# OPG125 – Scaffold protein OPG125 in Vaccinia virus [P68440]

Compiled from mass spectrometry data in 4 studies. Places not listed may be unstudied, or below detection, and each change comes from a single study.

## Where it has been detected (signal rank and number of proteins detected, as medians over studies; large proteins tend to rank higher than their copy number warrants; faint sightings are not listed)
HFFF-TERT fibroblasts (Homo sapiens with Vaccinia virus)	rank 46 of 7200 (1 study)

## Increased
vaccinia virus 6 h vs 18 h mock [human HFFF-TERT fibroblasts]: 3.5× (n=3)
vaccinia virus 8 h vs 18 h mock [human HFFF-TERT fibroblasts]: 10× (n=3)
vaccinia virus 12 h vs 18 h mock [human HFFF-TERT fibroblasts]: 25× (n=3)
vaccinia virus 18 h vs 18 h mock [human HFFF-TERT fibroblasts]: 46× (n=3)
vaccinia virus infection (18 h) vs mock [human HFFF-TERT fibroblasts, cell-surface glycoprotein enrichment]: 14× (n=2)
MVA infection (4 h) vs mock-infected [human HFFF-TERT telomerase-immortalised foreskin fibroblasts]: 6.6× (n=2)
MVA infection (8 h) vs mock-infected [human HFFF-TERT telomerase-immortalised foreskin fibroblasts]: 23× (n=2)
MVA infection (12 h) vs mock-infected [human HFFF-TERT telomerase-immortalised foreskin fibroblasts]: 41× (n=2)
MVA infection (18 h) vs mock-infected [human HFFF-TERT telomerase-immortalised foreskin fibroblasts]: 51× (n=2)
MVA infection with cytosine arabinoside (18 h) vs mock-infected [human HFFF-TERT telomerase-immortalised foreskin fibroblasts]: 9.9× (n=2)
vvDD-IL15 vaccinia virus infection vs mock [human PANC-1 pancreatic carcinoma cells]: 11× (n=4)
vvDD-IL2 vaccinia virus infection vs mock [human PANC-1 pancreatic carcinoma cells]: 10× (n=4)
MVA infection (4 h) vs mock-infected (4 h) [PMA-differentiated human THP-1 macrophages]: 14× (n=2)
MVA infection (12 h) vs mock-infected (12 h) [PMA-differentiated human THP-1 macrophages]: 140× (n=2)
MVA infection with cytosine arabinoside (12 h) vs mock-infected (12 h) [PMA-differentiated human THP-1 macrophages]: 41× (n=2)

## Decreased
MG132 (from 2 h after infection) vs no MG132, in vaccinia virus infection at 12 h [human HFFF-TERT fibroblasts]: 6.5× (n=3)

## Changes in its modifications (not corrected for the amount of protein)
S15 phosphorylation (P68440): vvDD-IL2 vaccinia virus infection vs mock [human PANC-1 pancreatic carcinoma cells]: 3.9× higher (n=4)
S356 phosphorylation (P68440): vvDD-IL2 vaccinia virus infection vs mock [human PANC-1 pancreatic carcinoma cells]: 5.2× higher (n=4)
S8 phosphorylation (P68440): vvDD-IL2 vaccinia virus infection vs mock [human PANC-1 pancreatic carcinoma cells]: 2.4× higher (n=4)
T4 phosphorylation (P68440): vvDD-IL2 vaccinia virus infection vs mock [human PANC-1 pancreatic carcinoma cells]: 3.7× higher (n=4)